## Homo sapiens ACTR2 – Actin-related protein 2 [P61160] (entries 1 to 267 of 1336)

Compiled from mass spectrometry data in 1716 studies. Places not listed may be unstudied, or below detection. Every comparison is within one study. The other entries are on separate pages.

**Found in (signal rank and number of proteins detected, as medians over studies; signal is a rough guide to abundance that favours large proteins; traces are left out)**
* circulating osteoprogenitor cells [no. 30 of 2900 (1 study)]
* CD4+CCR6+ T cells [no. 66 of 5000 (1 study)]
* memory T cells [no. 75 of 5500 (1 study)]
* iPSC-derived microglia [no. 75 of 4800 (4 studies, 64 to 270)]
* intermediate monocytes [no. 70 of 4100 (1 study)]
* naive T cells [no. 82 of 5400 (1 study)]
* mature monocyte-derived dendritic cells (Homo sapiens with human herpesvirus 1) [no. 82 of 3800 (1 study)]
* microglia [no. 110 of 7200 (1 study)]
* mature monocyte-derived dendritic cells (Homo sapiens with human herpesvirus 2) [no. 85 of 3800 (1 study)]
* monocyte-derived mature dendritic cells (Homo sapiens with Human alphaherpesvirus 2) [no. 89 of 3900 (1 study)]
* monocyte-derived mature dendritic cells (Homo sapiens with Human alphaherpesvirus 1) [no. 91 of 3900 (1 study)]
* CD8+ T cell clones [no. 78 of 2800 (1 study)]
* mature monocyte-derived dendritic cells [no. 91 of 3800 (1 study)]
* monocyte-derived mature dendritic cells [no. 93 of 3900 (1 study)]
* neutrophils [no. 90 of 3100 (4 studies, 80 to 120)]
* iPSC-derived endothelial cells [no. 140 of 6700 (1 study)]
* macrophages [no. 110 of 3600 (2 studies, 91 to 120)]
* endothelial colony forming cells [no. 160 of 8300 (1 study)]
* CD4+ CAR-T cells [no. 130 of 5100 (1 study)]
* blood neutrophils [no. 110 of 3500 (10 studies, middle half 100 to 150)]
* THP-1 cells (Homo sapiens with Mycobacterium marinum) [no. 100 of 3100 (1 study)]
* monocytes (Homo sapiens with Zika virus) [no. 99 of 2800 (1 study)]
* cardiac endothelial cells [no. 180 of 8400 (1 study)]
* organotypic epidermis [no. 160 of 6700 (1 study)]
* AML blasts [no. 150 of 5800 (2 studies, 63 to 240)]
* liver metastasis [no. 170 of 7000 (1 study)]
* blood outgrowth endothelial cells [no. 190 of 8300 (1 study)]
* liver endothelial cells [no. 200 of 8400 (1 study)]
* lung endothelial cells [no. 200 of 8500 (1 study)]
* skin-derived mast cells [no. 140 of 4100 (1 study)]
* brain endothelial cells [no. 210 of 8500 (1 study)]
* monocyte-derived dendritic cells [no. 100 of 2100 (1 study)]
* kidney tubular epithelial cells [no. 220 of 9200 (1 study)]
* skin organoid epidermis [no. 190 of 7100 (1 study)]
* CA1 region of hippocampus [no. 170 of 5300 (1 study)]
* kidney endothelial cells [no. 210 of 8500 (1 study)]
* osteoblasts [no. 200 of 7100 (1 study)]
* conventional CD4+ T cells [no. 130 of 3000 (1 study)]
* perirhinal cortex [no. 170 of 4900 (1 study)]
* placenta barrier model [no. 200 of 7000 (1 study)]
* CD3+ T cells [no. 140 of 3100 (1 study)]
* SNU-387 cells [no. 200 of 6300 (2 studies, 130 to 260)]
* regulatory T cells [no. 140 of 3100 (1 study)]
* THP-1 cells (Homo sapiens with Semliki Forest virus) [no. 180 of 4900 (1 study)]
* blood platelets [no. 130 of 2600 (4 studies, 84 to 420)]
* monocyte-derived macrophages [no. 160 of 3400 (11 studies, middle half 99 to 190)]
* entorhinal cortex [no. 180 of 4800 (1 study)]
* peripheral blood leukocytes [no. 170 of 4100 (1 study)]
* umbilical cord blood [no. 120 of 2200 (1 study)]
* thymus [no. 150 of 3100 (1 study)]
* lymphoma cell lines [no. 260 of 9100 (1 study)]
* cardiac fibroblasts [no. 150 of 3200 (2 studies, 100 to 200)]
* monocytes [no. 150 of 2900 (4 studies, 92 to 250)]
* T cells [no. 170 of 3700 (7 studies, 86 to 600)]
* platelets [no. 160 of 3100 (7 studies, 95 to 210)]
* SK-MEL-2 cells [no. 230 of 6600 (1 study)]
* low-density neutrophils [no. 160 of 3200 (1 study)]
* THP-1 macrophages (Homo sapiens with Vaccinia virus) [no. 240 of 7200 (1 study)]
* LOUCY cells [no. 180 of 3600 (1 study)]
* THP-1 cells [no. 190 of 4400 (20 studies, middle half 160 to 330)]
* lung tumor [no. 200 of 4700 (5 studies, 130 to 320)]
* bone marrow mesenchymal stromal cells [no. 200 of 4800 (2 studies, 160 to 250)]
* hematopoietic stem cells [no. 170 of 3500 (1 study)]
* CD4+ T cells [no. 210 of 5200 (4 studies, 130 to 970)]
* induced regulatory T cells [no. 180 of 3500 (1 study)]
* cartilage chondrocytes [no. 170 of 3100 (1 study)]
* HUVEC [no. 240 of 6000 (7 studies, 160 to 410)]
* iPSC-derived dopaminergic neurons [no. 290 of 8800 (1 study)]
* bronchial epithelial cells (Homo sapiens with Severe acute respiratory syndrome coronavirus 2) [no. 220 of 5400 (1 study)]
* fibroblasts (Homo sapiens with Murine respirovirus) [no. 270 of 7300 (1 study)]
* LPS141 cells [no. 260 of 6600 (1 study)]
* hepatic stellate cells [no. 250 of 6400 (1 study)]
* HFFF-TERT fibroblasts (Homo sapiens with human cytomegalovirus) [no. 240 of 5800 (1 study)]
* activated CD4+ T cells [no. 180 of 3400 (1 study)]
* MV4-11 cells [no. 250 of 6300 (6 studies, 190 to 830)]
* AGS cells [no. 230 of 5300 (3 studies, 160 to 640)]
* bronchial epithelial cells (Homo sapiens with Severe acute respiratory syndrome-related coronavirus) [no. 230 of 5400 (1 study)]
* intervertebral disc (Homo sapiens with Mycobacterium tuberculosis) [no. 120 of 1400 (1 study)]
* chronic lymphocytic leukemia cells [no. 200 of 3800 (3 studies, 130 to 410)]
* Merkel cell carcinoma xenograft tumor (Homo sapiens with Mus musculus) [no. 330 of 11000 (1 study)]
* iPSC-derived macrophages [no. 220 of 4500 (4 studies, 80 to 370)]
* LS1034 cells [no. 290 of 7900 (1 study)]
* colon goblet cells [no. 270 of 6800 (1 study)]
* myoblasts (Homo sapiens with Zika virus) [no. 190 of 3300 (1 study)]
* MUTZ-3 cells [no. 210 of 4200 (1 study)]
* CD8+ T cells [no. 160 of 2400 (4 studies, 100 to 240)]
* KM12C cells [no. 270 of 6800 (1 study)]
* naive B cells [no. 190 of 3300 (2 studies, 130 to 250)]
* esophageal epithelium [no. 170 of 2500 (1 study)]
* THP-1 macrophages [no. 190 of 3200 (11 studies, middle half 110 to 260)]
* intestinal organoid monolayers (Homo sapiens with microbial community) [no. 270 of 6300 (1 study)]
* hTERT RPE-1 cells [no. 290 of 7100 (3 studies, 270 to 560)]
* epidermis of skin equivalent [no. 210 of 3700 (1 study)]
* peripheral blood leukemia cells [no. 260 of 5600 (3 studies, 250 to 370)]
* transplanted colon organoids [no. 240 of 4700 (1 study)]
* NCI-H2030 cells [no. 260 of 5600 (2 studies, 240 to 290)]
* dermal fibroblasts [no. 260 of 5300 (10 studies, middle half 180 to 360)]
* MNT-1 cells [no. 270 of 5800 (2 studies, 190 to 350)]
* pancreatic tumor [no. 260 of 5100 (4 studies, 220 to 340)]
* tumor-associated macrophages [no. 240 of 4700 (2 studies, 72 to 420)]
* thoracic aorta [no. 300 of 6800 (1 study)]
* BJ-5ta cells [no. 290 of 6400 (1 study)]
* pericytes [no. 290 of 6500 (1 study)]
* ovarian tumor [no. 320 of 7300 (3 studies, 240 to 380)]
* HFF-1 cells [no. 250 of 4700 (4 studies, 220 to 360)]
* peripheral blood AML blasts [no. 280 of 5500 (1 study)]
* tumor [no. 300 of 6200 (1 study)]
* dentate gyrus [no. 260 of 4900 (1 study)]
* aortic smooth muscle cells [no. 270 of 5300 (1 study)]
* bone marrow mesenchymal stem cells [no. 240 of 4000 (3 studies, 200 to 310)]
* Mono-Mac-6 cells [no. 290 of 6000 (1 study)]
* TEX cells [no. 310 of 6800 (1 study)]
* cancer-associated fibroblasts [no. 310 of 6700 (2 studies, 230 to 390)]
* MD55A3 cells [no. 330 of 7700 (1 study)]
* SKM-1 cells [no. 300 of 6000 (1 study)]
* DAOY cells [no. 300 of 5900 (2 studies, 120 to 480)]
* LX-2 cells [no. 330 of 7300 (2 studies, 230 to 430)]
* olfactory neuroepithelial cells [no. 210 of 2900 (1 study)]
* leukocytes [no. 110 of 880 (1 study)]
* HFF-1 cells (Homo sapiens with Monkeypox virus) [no. 210 of 3000 (1 study)]
* myoblasts [no. 200 of 2700 (2 studies, 170 to 240)]
* aortic endothelial cells [no. 310 of 6100 (2 studies, 220 to 400)]
* myospheres [no. 200 of 2500 (1 study)]
* CD8+ CAR-T cells [no. 320 of 6400 (1 study)]
* iPSC-derived astrocytes (Homo sapiens with JC polyomavirus) [no. 350 of 7600 (1 study)]
* SW1990 cells [no. 340 of 7000 (1 study)]
* bone marrow mesenchymal progenitor cells [no. 240 of 3500 (1 study)]
* ARPE-19 cells [no. 330 of 6600 (2 studies, 160 to 500)]
* neural stem cells [no. 370 of 8400 (2 studies, 320 to 430)]
* N/TERT keratinocytes [no. 280 of 4700 (1 study)]
* mesenchymal stem cells [no. 280 of 4800 (4 studies, 220 to 500)]
* urothelial tumor cells [no. 250 of 3700 (1 study)]
* Hs68 cells [no. 140 of 1200 (1 study)]
* NB4 cells [no. 290 of 4900 (2 studies, 140 to 430)]
* lentoid bodies [no. 390 of 8700 (1 study)]
* menstrual blood-derived mesenchymal stem cells [no. 150 of 1300 (1 study)]
* pelvis [no. 310 of 5400 (1 study)]
* CD34+ hematopoietic stem/progenitor cells [no. 350 of 7000 (1 study)]
* internal thoracic artery endothelial cells [no. 230 of 3000 (1 study)]
* MM.1S cells [no. 320 of 5600 (8 studies, middle half 260 to 370)]
* colorectal tumor [no. 270 of 4000 (5 studies, 200 to 450)]
* AsPC-1 cells [no. 270 of 4000 (3 studies, 240 to 950)]
* SK-MEL-147 cells [no. 380 of 8000 (1 study)]
* glioblastoma tumor [no. 240 of 3100 (1 study)]
* iPSC-derived midbrain progenitor cells [no. 350 of 6700 (1 study)]
* bronchial epithelial cells [no. 260 of 3700 (3 studies, 250 to 520)]
* skin mast cells [no. 230 of 2900 (1 study)]
* IMR-90 cells [no. 370 of 7500 (1 study)]
* LS180 cells [no. 450 of 11000 (1 study)]
* KM12SM cells [no. 350 of 6700 (1 study)]
* choroid plexus organoids [no. 340 of 6300 (1 study)]
* NCI-H1650 cells [no. 250 of 3300 (1 study)]
* 3D bone model [no. 250 of 3300 (1 study)]
* SIG-M5 cells [no. 330 of 5800 (1 study)]
* OCI-AML5 cells [no. 340 of 5900 (1 study)]
* bone marrow leukemic blasts [no. 200 of 2200 (1 study)]
* head and neck squamous cell carcinoma tumor [no. 420 of 9200 (1 study)]
* tonsil [no. 260 of 3600 (2 studies, 180 to 350)]
* temporal cortex [no. 300 of 4800 (2 studies, 300 to 310)]
* meibomian gland carcinoma cells [no. 270 of 3800 (1 study)]
* AC16 cells [no. 360 of 6500 (2 studies, 310 to 400)]
* RPTEC/TERT1 cells [no. 260 of 3300 (2 studies, 250 to 270)]
* mammary xenograft tumor (Homo sapiens with Mus musculus) [no. 400 of 8100 (1 study)]
* BxPC-3 cells [no. 260 of 3300 (3 studies, 260 to 310)]
* liver sinusoidal endothelial cells [no. 370 of 6800 (1 study)]
* MFM223 and MDA-MB-231 cells [no. 370 of 6900 (1 study)]
* U1 cells (Homo sapiens with Human immunodeficiency virus 1) [no. 360 of 6400 (1 study)]
* patient-derived tumoroids [no. 370 of 6600 (1 study)]
* JeKo-1 cells [no. 340 of 5500 (1 study)]
* coronary artery endothelial cells [no. 290 of 3900 (4 studies, 250 to 690)]
* Calu-3 cells [no. 400 of 7400 (2 studies, 240 to 560)]
* limbal epithelial stem cells [no. 300 of 4100 (1 study)]
* MM6 cells [no. 360 of 5900 (1 study)]
* SKOV3-IP1 cells [no. 370 of 6300 (1 study)]
* KGN cells [no. 300 of 4100 (3 studies, 250 to 340)]
* rectal cancer [no. 290 of 4000 (1 study)]
* pancreatic neuroendocrine neoplasm [no. 390 of 7000 (1 study)]
* induced neurons [no. 360 of 5900 (5 studies, 210 to 790)]
* HFF-1 cells (Homo sapiens with Human betaherpesvirus 5) [no. 340 of 5100 (1 study)]
* urothelial tumoroids [no. 290 of 3800 (1 study)]
* carotid artery [no. 220 of 2200 (1 study)]
* BT40 cells [no. 320 of 4600 (1 study)]
* premotor cortex [no. 290 of 3700 (1 study)]
* HMy2.C1R cells [no. 420 of 7700 (1 study)]
* ML-2 cells [no. 360 of 5800 (1 study)]
* urothelial cells (Homo sapiens with BK polyomavirus) [no. 420 of 7500 (1 study)]
* adipose tissue mast cells [no. 260 of 3000 (1 study)]
* leukemic stem/progenitor cells [no. 420 of 7800 (1 study)]
* skin fibroblasts [no. 300 of 3900 (10 studies, middle half 270 to 340)]
* PL-21 cells [no. 370 of 5700 (1 study)]
* HUVEC-CS cells [no. 370 of 5900 (1 study)]
* giant cell tumor of bone cells [no. 410 of 7000 (1 study)]
* HEK293 Flp-In cells [no. 450 of 8400 (1 study)]
* thyroid gland [no. 310 of 4000 (3 studies, 280 to 600)]
* gingival fibroblasts (Homo sapiens with Human alphaherpesvirus 1) [no. 360 of 5200 (1 study)]
* colon submucosa/wall [no. 280 of 3000 (1 study)]
* osteosarcoma cells [no. 420 of 7100 (1 study)]
* HBEC3-KT cells [no. 340 of 4600 (1 study)]
* Flp-In 293 cells [no. 440 of 7700 (1 study)]
* melanoma [no. 430 of 7300 (3 studies, 420 to 430)]
* H1299 cells [no. 430 of 7300 (3 studies, 430 to 550)]
* prostate cancer organoids [no. 420 of 7100 (1 study)]
* HCCLM3 cells [no. 380 of 5800 (1 study)]
* WI-38 cells [no. 250 of 2500 (1 study)]
* dental pulp stem cells [no. 330 of 4400 (1 study)]
* BEAS-2B cells [no. 250 of 2500 (3 studies, 120 to 330)]
* HSB-2 cells [no. 290 of 3300 (1 study)]
* pancreatic duct-like organoids [no. 360 of 5200 (2 studies, 270 to 460)]
* HCC1937 cells [no. 320 of 4100 (1 study)]
* stratum corneum [no. 300 of 3500 (1 study)]
* MEG-01 cells [no. 440 of 7300 (2 studies, 300 to 570)]
* B cells [no. 280 of 2900 (3 studies, 99 to 570)]
* endothelial cells [no. 260 of 2700 (2 studies, 210 to 320)]
* fibroblasts [no. 390 of 5700 (6 studies, 260 to 650)]
* aortic valve [no. 320 of 3800 (1 study)]
* AML cells [no. 390 of 5800 (4 studies, 180 to 1000)]
* dorsolateral prefrontal cortex [no. 280 of 2800 (1 study)]
* OCI-AML3 cells [no. 340 of 4300 (3 studies, 340 to 960)]
* dermal lymphatic endothelial cells [no. 350 of 4600 (1 study)]
* cultured adipocytes [no. 400 of 6000 (1 study)]
* A431 cells [no. 410 of 6200 (4 studies, 200 to 1700)]
* DKFZ-BT40 cells [no. 390 of 5600 (1 study)]
* HL-60 cells [no. 350 of 4600 (6 studies, 220 to 520)]
* carotid atherosclerotic plaque [no. 290 of 3000 (2 studies, 240 to 330)]
* OV81.2 cells [no. 440 of 7200 (1 study)]
* GAMG cells [no. 440 of 7000 (2 studies, 340 to 530)]
* KURAMOCHI cells [no. 370 of 5100 (1 study)]
* synovial fibroblasts [no. 300 of 3200 (2 studies, 180 to 410)]
* EOL-1 cells [no. 400 of 5900 (1 study)]
* Ramos cells [no. 360 of 4500 (5 studies, 240 to 420)]
* lung adenocarcinoma cells [no. 400 of 5600 (3 studies, 340 to 1600)]
* EGI-1 cells [no. 400 of 5800 (1 study)]
* OECM-1 cells [no. 440 of 6700 (1 study)]
* pancreatic tumor epithelium [no. 300 of 3200 (1 study)]
* olfactory mucosa [no. 310 of 3300 (1 study)]
* OPM-2 cells [no. 480 of 8100 (1 study)]
* vertebra [no. 410 of 5700 (1 study)]
* BLM cells [no. 480 of 7700 (1 study)]
* mobilized peripheral blood CD34+ cells [no. 490 of 8300 (1 study)]
* ECRF24 cells [no. 310 of 3300 (1 study)]
* myotubes [no. 270 of 2500 (3 studies, 200 to 600)]
* Calu-3 cells (Homo sapiens with Severe acute respiratory syndrome coronavirus 2) [no. 470 of 7400 (4 studies, 240 to 600)]
* pancreatic tumor stroma [no. 240 of 1900 (1 study)]
* umbilical vein endothelial cells [no. 350 of 4100 (6 studies, 240 to 440)]
* KG-1 cells [no. 420 of 6000 (1 study)]
* PLB-985 cells [no. 420 of 5900 (1 study)]
* Huh7 cells (Homo sapiens with Poliovirus) [no. 230 of 1800 (1 study)]
* induced hepatocytes [no. 420 of 5900 (1 study)]
* tear fluid [no. 290 of 2700 (6 studies, 250 to 400)]
* MOLM-13 cells [no. 380 of 4800 (4 studies, 290 to 420)]
* SK-MEL-28 cells [no. 460 of 7000 (2 studies, 330 to 590)]
* glioma stem cells [no. 470 of 7000 (3 studies, 440 to 700)]
* LP-1 cells [no. 500 of 8100 (1 study)]
* cerebral cortex [no. 410 of 5500 (5 studies, 330 to 740)]
* iPSC-derived midbrain dopaminergic neurons [no. 460 of 6800 (2 studies, 370 to 550)]
* trophectoderm stem cells [no. 310 of 3000 (1 study)]
* SNU-C5 cells (Homo sapiens with Escherichia coli) [no. 530 of 9100 (1 study)]
* HFFF-TERT fibroblasts (Homo sapiens with Vaccinia virus) [no. 470 of 6900 (2 studies, 390 to 550)]
* SW480 cells [no. 450 of 6500 (9 studies, middle half 370 to 550)]
* A673 cells [no. 430 of 5900 (2 studies, 360 to 510)]
* LM3 cells [no. 410 of 5300 (1 study)]
* SK-HEP-1 cells [no. 340 of 3600 (1 study)]
* hESC-derived organoids [no. 480 of 7200 (1 study)]
* NCI-H1975 cells [no. 420 of 5500 (2 studies, 380 to 460)]
* breast tumor [no. 320 of 3200 (9 studies, middle half 290 to 590)]
* cholangiocytes [no. 490 of 7500 (1 study)]
* tumor interstitial fluid [no. 210 of 1400 (2 studies, 190 to 230)]